EIF5B, Eukaryotic translation initiation factor 5B, Homo sapiens (entries 1 to 288 of 1153)

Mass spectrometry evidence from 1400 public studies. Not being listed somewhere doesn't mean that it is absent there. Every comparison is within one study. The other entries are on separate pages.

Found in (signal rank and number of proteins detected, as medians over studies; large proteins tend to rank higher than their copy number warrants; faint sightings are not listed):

RC-K8 cells; no. 83 of 7800 (1 study)
SNU-C5 cells (Homo sapiens with Escherichia coli); no. 95 of 9100 (1 study)
SNU-C5 cells; no. 93 of 8000 (1 study)
HLE-B3 cells; no. 80 of 4600 (1 study)
RD cells (Homo sapiens with Enterovirus A71); no. 60 of 2600 (1 study)
NCI-H929 cells; no. 130 of 8500 (1 study)
A549 cells (Homo sapiens with Simian adenovirus Y25 with Severe acute respiratory syndrome coronavirus 2); no. 120 of 6400 (1 study)
GSC456 glioblastoma stem cells; no. 130 of 7000 (1 study)
HaCaT cells (Homo sapiens with Human alphaherpesvirus 1); no. 120 of 5800 (1 study)
LM2 cells; no. 140 of 7400 (1 study)
1BR3-hTERT cells; no. 140 of 7400 (1 study)
JJN-3 cells; no. 150 of 8400 (1 study)
TEX cells; no. 140 of 6800 (1 study)
cultured breast cell line; no. 150 of 6900 (1 study)
urothelial cells; no. 160 of 7500 (1 study)
T2 cells; no. 120 of 4700 (1 study)
urothelial cells (Homo sapiens with BK polyomavirus); no. 160 of 7500 (1 study)
1321N1 cells; no. 190 of 11000 (1 study)
NALM-6 cells; no. 180 of 8100 (1 study)
U1 cells (Homo sapiens with Human immunodeficiency virus 1); no. 160 of 6400 (1 study)
iPSC-derived retinal pigment epithelium; no. 170 of 7600 (1 study)
cancer cell lines; no. 170 of 6900 (2 studies, 110 to 230)
osteosarcoma cells; no. 170 of 7100 (1 study)
MEL202 R625G-DEG cells; no. 180 of 7900 (1 study)
OCI-Ly1 cells; no. 190 of 7900 (1 study)
renal proximal tubular epithelial cells (Homo sapiens with BK polyomavirus); no. 190 of 7500 (1 study)
iPSC-derived neuronal cells; no. 190 of 7600 (1 study)
renal proximal tubular epithelial cells; no. 190 of 7500 (1 study)
HFFF-TERT fibroblasts (Homo sapiens with Human betaherpesvirus 5); no. 190 of 7000 (2 studies, 140 to 250)
kidney tubular epithelial cells; no. 220 of 9200 (1 study)
HFFF2 cells (Homo sapiens with Human betaherpesvirus 5); no. 200 of 6800 (1 study)
fibroblasts (Homo sapiens with human cytomegalovirus); no. 200 of 6600 (1 study)
LS180 cells; no. 260 of 11000 (1 study)
Hep3B2.1-7 cells; no. 210 of 6600 (1 study)
MDA-MB-231-LM2 cells; no. 190 of 5600 (1 study)
SNU-423 cells; no. 210 of 6600 (1 study)
HFFF-TERT fibroblasts (Homo sapiens with Vaccinia virus); no. 220 of 6900 (2 studies, 200 to 240)
SW480 and SW620 cells; no. 160 of 3700 (1 study)
NCI-H1568 cells; no. 230 of 7200 (1 study)
HFFF-TERT fibroblasts; no. 230 of 6900 (2 studies, 200 to 250)
fibroblasts (Homo sapiens with Murine respirovirus); no. 240 of 7300 (1 study)
stem cell-derived cerebral organoids; no. 210 of 5600 (1 study)
THP-1 macrophages (Homo sapiens with Vaccinia virus); no. 240 of 7200 (1 study)
U937 cells; no. 210 of 5400 (6 studies, 180 to 680)
MCF7 and T47D cells; no. 250 of 7400 (1 study)
urothelial tumoroids; no. 180 of 3800 (1 study)
A549-hACE2 cells (Homo sapiens with Severe acute respiratory syndrome coronavirus 2); no. 240 of 6700 (1 study)
MRC-5 cells (Homo sapiens with Simian adenovirus Y25 with Severe acute respiratory syndrome coronavirus 2); no. 230 of 5900 (1 study)
LM3 cells; no. 220 of 5300 (1 study)
KYSE-270 cells; no. 280 of 8300 (1 study)
fibroblasts (Homo sapiens with Human betaherpesvirus 5); no. 260 of 6900 (1 study)
A549-hACE2 cells; no. 260 of 6700 (1 study)
GP2d cells; no. 250 of 6200 (1 study)
embryoid bodies; no. 270 of 7200 (1 study)
giant cell tumor of bone cells; no. 270 of 7000 (1 study)
HEL92.1.7 cells; no. 250 of 5800 (1 study)
KBM-7 cells; no. 300 of 7500 (1 study)
urothelial tumor cells; no. 210 of 3700 (1 study)
lymphoblastoid cells; no. 210 of 3600 (2 studies, 120 to 300)
naive pluripotent stem cells; no. 240 of 4300 (1 study)
MOLT-4 cells; no. 280 of 5600 (2 studies, 250 to 300)
293T cells (Homo sapiens with Severe acute respiratory syndrome coronavirus 2); no. 320 of 7600 (1 study)
endothelial cells; no. 250 of 4300 (1 study)
HCCLM3 cells; no. 290 of 5800 (1 study)
COR-L24 cells; no. 350 of 8500 (1 study)
mammary xenograft tumor (Homo sapiens with Mus musculus); no. 350 of 8100 (1 study)
SU.86.86 cells; no. 340 of 7900 (1 study)
ovarian clear cell carcinoma cells; no. 300 of 6100 (1 study)
SIG-M5 cells; no. 300 of 5800 (1 study)
iPSC-derived neural cells; no. 360 of 8300 (1 study)
OKF6/TERT1 cells; no. 260 of 4100 (1 study)
HFFF2 cells; no. 330 of 6700 (1 study)
testis; no. 300 of 5700 (1 study)
A549-ACE2 cells (Homo sapiens with Severe acute respiratory syndrome coronavirus 2); no. 310 of 5700 (3 studies, 180 to 760)
dermal microvascular endothelial cells; no. 340 of 6700 (2 studies, 120 to 560)
KM12L4a cells; no. 310 of 5600 (1 study)
A549 cells (Homo sapiens with Human adenovirus C serotype 5); no. 310 of 5600 (1 study)
A549-ACE2 cells; no. 320 of 5700 (3 studies, 200 to 770)
Ewing sarcoma xenograft tumors (Homo sapiens with Mus musculus); no. 320 of 5600 (1 study)
451Lu cells; no. 270 of 4000 (1 study)
PLB-985 cells; no. 330 of 5900 (1 study)
OCI-AML5 cells; no. 330 of 5900 (1 study)
TIG-3 cells; no. 360 of 6700 (1 study)
A673 cells; no. 340 of 5900 (2 studies, 150 to 530)
JeKo-1 cells; no. 330 of 5500 (1 study)
cervical squamous cell carcinoma cells; no. 360 of 6300 (1 study)
SEM cells; no. 410 of 8100 (1 study)
UT-7 cells; no. 340 of 5900 (1 study)
Patu-T cells; no. 240 of 2800 (1 study)
ERα-CALUX cells; no. 310 of 4700 (1 study)
MDA-MB-468 cells; no. 340 of 5600 (5 studies, 150 to 840)
MM6 cells; no. 350 of 5900 (1 study)
SET-2 cells; no. 360 of 5900 (1 study)
hESC-derived organoids; no. 400 of 7200 (1 study)
KG-1 cells; no. 370 of 6000 (1 study)
JSQ-3 cells; no. 270 of 3300 (1 study)
A1847 cells; no. 320 of 4400 (1 study)
Mono-Mac-6 cells; no. 380 of 6000 (1 study)
cultured cancer cells; no. 440 of 8300 (1 study)
AC16 cells (Homo sapiens with Severe acute respiratory syndrome coronavirus 2); no. 330 of 4400 (1 study)
EOL-1 cells; no. 380 of 5900 (1 study)
PL-21 cells; no. 380 of 5700 (1 study)
colon organoids; no. 290 of 3300 (3 studies, 110 to 1300)
Kasumi-1 cells; no. 340 of 4500 (3 studies, 200 to 360)
low-grade serous ovarian cancer cells; no. 290 of 3400 (1 study)
SQ20B cells; no. 290 of 3200 (1 study)
tumor pericytes; no. 380 of 5600 (1 study)
UPMD2 cells; no. 290 of 3200 (1 study)
SKM-1 cells; no. 400 of 6000 (1 study)
osteoblasts; no. 440 of 7100 (1 study)
hTERT RPE-1 cells; no. 450 of 7100 (3 studies, 260 to 1200)
HL-60 cells; no. 360 of 4600 (6 studies, 170 to 1100)
SW1990 cells; no. 450 of 7000 (1 study)
LNCaP AI cells; no. 440 of 6700 (1 study)
Flp-In T-REx 293 cells; no. 500 of 8300 (1 study)
SD-1 cells; no. 410 of 5700 (1 study)
RS4;11 cells; no. 420 of 5800 (1 study)
OCI-AML2 cells; no. 400 of 5200 (2 studies, 380 to 420)
iPSC-derived astrocytes (Homo sapiens with JC polyomavirus); no. 480 of 7600 (1 study)
K029A cells; no. 460 of 6600 (1 study)
H1792 cells; no. 300 of 2900 (1 study)
A-498 cells; no. 420 of 5300 (2 studies, 260 to 580)
UPMM2 cells; no. 310 of 3000 (1 study)
TT cells; no. 520 of 8100 (1 study)
SCC61 cells; no. 330 of 3300 (1 study)
placenta barrier model; no. 480 of 7000 (1 study)
MFM223 and MDA-MB-231 cells; no. 480 of 6900 (1 study)
glioblastoma stem cells; no. 340 of 3400 (1 study)
tumor; no. 460 of 6200 (1 study)
Panc 10.05 cells; no. 440 of 5500 (1 study)
KG-1a cells; no. 460 of 6000 (1 study)
OCI-AML3 cells; no. 390 of 4300 (3 studies, 380 to 890)
LS1034 cells; no. 530 of 7900 (1 study)
SW480 cells; no. 480 of 6500 (9 studies, middle half 380 to 680)
UPMM3 cells; no. 340 of 3200 (1 study)
HFFF-TERT fibroblasts (Homo sapiens with human cytomegalovirus); no. 460 of 5800 (1 study)
mammary epithelial and breast cancer cell lines; no. 390 of 4300 (1 study)
colon cancer cells; no. 470 of 6100 (1 study)
HCT116 cells; no. 430 of 5100 (34 studies, middle half 300 to 540)
valve interstitial cells; no. 530 of 7600 (1 study)
proximal tubular epithelial cells; no. 490 of 6400 (1 study)
BeWo b30 cells; no. 390 of 4000 (1 study)
293T cells; no. 450 of 5400 (2 studies, 330 to 570)
WM239A cells; no. 520 of 7200 (1 study)
bladder cancer cell lines; no. 460 of 4900 (1 study)
lung endothelial cells; no. 600 of 8500 (1 study)
brain endothelial cells; no. 600 of 8500 (1 study)
trophoblast stem cells; no. 480 of 5200 (2 studies, 180 to 780)
KMS-34 cells; no. 450 of 4700 (1 study)
SUIT-2.028 cells; no. 280 of 1700 (1 study)
Expi293F cells; no. 390 of 3400 (1 study)
kidney endothelial cells; no. 620 of 8500 (1 study)
ACH-3P cells; no. 340 of 2600 (1 study)
DAOY cells; no. 520 of 5900 (2 studies, 270 to 770)
MRC-5 cells; no. 470 of 4700 (2 studies, 250 to 680)
bronchial epithelial cells (Homo sapiens with Severe acute respiratory syndrome coronavirus 2); no. 500 of 5400 (1 study)
bronchial epithelial cells (Homo sapiens with Severe acute respiratory syndrome-related coronavirus); no. 500 of 5400 (1 study)
MD55A3 cells; no. 600 of 7700 (1 study)
ME-1 cells; no. 520 of 5800 (1 study)
aortic endothelial cells; no. 540 of 6100 (2 studies, 490 to 590)
K562 cells; no. 540 of 5900 (23 studies, middle half 360 to 690)
Huh7 cells (Homo sapiens with MERS coronavirus); no. 580 of 6900 (1 study)
low-grade serous ovarian carcinoma cell lines; no. 520 of 5500 (1 study)
ML-2 cells; no. 530 of 5800 (1 study)
SCaBER cells; no. 520 of 5400 (1 study)
Caco-2 cells (Homo sapiens with Severe acute respiratory syndrome coronavirus 2); no. 500 of 5100 (4 studies, 260 to 720)
lentoid bodies; no. 660 of 8700 (1 study)
lymphoma cell lines; no. 680 of 9100 (1 study)
U2OS cells; no. 500 of 5000 (19 studies, middle half 370 to 580)
gastric cancer cell lines; no. 620 of 7500 (1 study)
BLM cells; no. 630 of 7700 (1 study)
liver sinusoidal endothelial cells; no. 590 of 6800 (1 study)
iPSC-derived myoblasts; no. 540 of 5700 (1 study)
RERF-LC-KJ cells; no. 410 of 3300 (1 study)
HMy2.C1R cells; no. 640 of 7700 (1 study)
HFE145 cells; no. 350 of 2400 (1 study)
A549 cells (Homo sapiens with Influenza A virus); no. 610 of 7100 (4 studies, 360 to 950)
ECRF24 cells; no. 420 of 3300 (1 study)
N/TERT keratinocytes; no. 500 of 4700 (1 study)
OCI cells; no. 390 of 2900 (1 study)
MIA PaCa-2 cells; no. 530 of 5100 (13 studies, middle half 460 to 660)
SK-BR-3 cells; no. 550 of 5600 (3 studies, 180 to 890)
MM.1S cells; no. 560 of 5600 (8 studies, middle half 470 to 730)
pericytes (Homo sapiens with Human immunodeficiency virus 1 with Severe acute respiratory syndrome coronavirus 2); no. 600 of 6500 (1 study)
dermal lymphatic endothelial cells; no. 510 of 4600 (1 study)
SK-MEL-28 cells; no. 630 of 7000 (2 studies, 320 to 940)
NB4 cells; no. 530 of 4900 (2 studies, 350 to 700)
JHOC-5 cells; no. 620 of 6900 (2 studies, 620 to 630)
A549 cells (Homo sapiens with Influenza B virus); no. 550 of 5300 (1 study)
ACHN cells; no. 440 of 3400 (1 study)
blood outgrowth endothelial cells; no. 690 of 8300 (1 study)
SKOV3-IP1 cells; no. 600 of 6300 (1 study)
MCF7-TR cells; no. 270 of 1300 (1 study)
NB1 cells; no. 700 of 8300 (2 studies, 590 to 800)
NCI-H838 cells; no. 430 of 3100 (1 study)
H1688 cells; no. 360 of 2200 (1 study)
PC-3 and PC-3M cells; no. 400 of 2600 (1 study)
pericytes (Homo sapiens with Severe acute respiratory syndrome coronavirus 2); no. 630 of 6500 (1 study)
CD34+ hematopoietic stem/progenitor cells; no. 650 of 7000 (1 study)
H1299 cells; no. 660 of 7300 (3 studies, 490 to 1100)
HD-MB03 cells; no. 510 of 4300 (2 studies, 340 to 680)
NT2-D1 cells; no. 540 of 4800 (1 study)
HT-1080 cells; no. 550 of 5000 (5 studies, 280 to 1300)
A549 cells; no. 610 of 6200 (33 studies, middle half 370 to 910)
HUVEC; no. 610 of 6000 (7 studies, 290 to 820)
AsPC-1 cells; no. 500 of 4000 (3 studies, 340 to 850)
ES-2 cells; no. 550 of 4800 (1 study)
D283 Med cells; no. 780 of 9600 (1 study)
H9 embryonic stem cells; no. 540 of 4600 (1 study)
HUVEC-CS cells; no. 620 of 5900 (1 study)
OSU-CLL cells; no. 230 of 840 (1 study)
HGEK-16 gingival keratinocytes (Homo sapiens with Aggregatibacter aphrophilus); no. 460 of 3300 (1 study)
GAMG cells; no. 670 of 7000 (2 studies, 440 to 910)
RPMI-8226 cells; no. 570 of 4900 (3 studies, 280 to 680)
CCRF-CEM cells; no. 490 of 3600 (1 study)
pancreatic neuroendocrine neoplasm; no. 680 of 7000 (1 study)
iPS cells; no. 470 of 3400 (5 studies, 390 to 580)
cardiac endothelial cells; no. 750 of 8400 (1 study)
HAP1 cells; no. 690 of 7000 (12 studies, middle half 330 to 790)
limbal epithelial stem cells; no. 520 of 4100 (1 study)
HGEK-16 gingival keratinocytes; no. 460 of 3100 (1 study)
pericytes; no. 670 of 6500 (1 study)
OVCAR-8 cells; no. 640 of 6000 (3 studies, 130 to 1100)
HBEC3-KT cells; no. 560 of 4600 (1 study)
MDA-MB-231 cells; no. 540 of 4200 (39 studies, middle half 370 to 740)
HK-2 cells (Homo sapiens with Severe acute respiratory syndrome coronavirus 2); no. 550 of 4300 (1 study)
HT-29 cells; no. 710 of 7100 (6 studies, 200 to 940)
92-1 cells; no. 460 of 2900 (1 study)
MCF10A cells; no. 570 of 4500 (10 studies, middle half 540 to 1000)
HepAD38 cells; no. 560 of 4400 (1 study)
HPNE cells; no. 600 of 4900 (1 study)
Jurkat cells; no. 640 of 5600 (19 studies, middle half 490 to 810)
Huh7 cells (Homo sapiens with Severe acute respiratory syndrome coronavirus 2); no. 660 of 5900 (2 studies, 590 to 720)
MNT-1 cells; no. 650 of 5800 (2 studies, 370 to 930)
internal thoracic artery endothelial cells; no. 470 of 3000 (1 study)
OECM-1 cells; no. 700 of 6700 (1 study)
OV81.2 cells; no. 740 of 7200 (1 study)
QBI-293 cells; no. 720 of 7000 (1 study)
H4 cells; no. 620 of 5100 (1 study)
glioblastoma cells; no. 690 of 6400 (5 studies, 190 to 2300)
mesenchymal stem cells; no. 610 of 4800 (4 studies, 170 to 1400)
liver endothelial cells; no. 810 of 8400 (1 study)
H4 neuroglioma cells; no. 520 of 3500 (1 study)
MOLM-13 cells; no. 610 of 4800 (4 studies, 300 to 910)
DKFZ-BT40 cells; no. 660 of 5600 (1 study)
RKO cells; no. 640 of 5200 (9 studies, middle half 470 to 730)
H441 cells; no. 770 of 7600 (3 studies, 710 to 2000)
SW48 cells; no. 520 of 3400 (1 study)
iPSC-derived cardiac cells; no. 740 of 6800 (1 study)
SW1710 cells; no. 450 of 2500 (1 study)
Huh1 cells; no. 680 of 5900 (2 studies, 300 to 1100)
SaOS-2 cells; no. 660 of 5400 (2 studies, 560 to 750)
neuroblastoma cells; no. 460 of 2700 (2 studies, 420 to 500)
entorhinal cortex; no. 620 of 4800 (1 study)
SK-N-BE(2) cells; no. 730 of 6600 (2 studies, 720 to 740)
U251 cells; no. 660 of 5400 (3 studies, 430 to 940)
NCI-H2030 cells; no. 680 of 5600 (2 studies, 560 to 790)
A431/CCKBR cells; no. 540 of 3500 (1 study)
SUM159PT cells; no. 670 of 5600 (6 studies, 130 to 880)
embryonic stem cells; no. 760 of 7100 (6 studies, 200 to 1600)
foreskin fibroblasts; no. 650 of 5100 (2 studies, 270 to 1000)
LNCaP-abl cells; no. 390 of 1900 (1 study)
SK-MEL-147 cells; no. 820 of 8000 (1 study)
NCI-H1975 cells; no. 680 of 5500 (2 studies, 450 to 910)
SK-N-SH cells (Homo sapiens with Severe acute respiratory syndrome coronavirus 2); no. 620 of 4600 (1 study)
PEER cells; no. 530 of 3400 (1 study)
HGEK-16 gingival keratinocytes (Homo sapiens with Aggregatibacter aphrophilus with Aggregatibacter actinomycetemcomitans); no. 530 of 3300 (1 study)
A549 cells (Homo sapiens with Severe acute respiratory syndrome coronavirus 2); no. 580 of 4100 (4 studies, 380 to 1300)
EA.hy926 cells; no. 820 of 7900 (2 studies, 780 to 850)
KM12 cells; no. 680 of 5500 (2 studies, 440 to 930)
T-ALL cells; no. 640 of 4800 (2 studies, 350 to 940)
HEK293T cells (Homo sapiens with Severe acute respiratory syndrome coronavirus 2); no. 670 of 5200 (1 study)
IGROV1 cells; no. 670 of 5200 (1 study)
HEK293T cells; no. 640 of 4700 (50 studies, middle half 430 to 790)
U-87 MG cells; no. 670 of 5200 (4 studies, 310 to 1400)
trophectoderm-like cells; no. 870 of 8600 (1 study)
NCM460 cells; no. 340 of 1300 (1 study)
MOLT-16 cells; no. 540 of 3400 (1 study)
B-ALL cells; no. 400 of 1800 (1 study)
bone marrow-derived mesenchymal stromal cells; no. 240 of 650 (1 study)
SK-OV-3 cells; no. 620 of 4400 (4 studies, 400 to 780)
Ramos cells; no. 630 of 4500 (5 studies, 430 to 820)
induced pluripotent stem cells; no. 790 of 7000 (20 studies, middle half 500 to 950)
SK-N-BE(2) cells (Homo sapiens with Human alphaherpesvirus 3); no. 700 of 5600 (1 study)
SeAx cells; no. 560 of 3500 (1 study)
A375R cells; no. 720 of 5600 (1 study)
astrocytes (Homo sapiens with Severe acute respiratory syndrome coronavirus 2); no. 720 of 5600 (1 study)
MV4-11 cells; no. 760 of 6300 (6 studies, 330 to 980)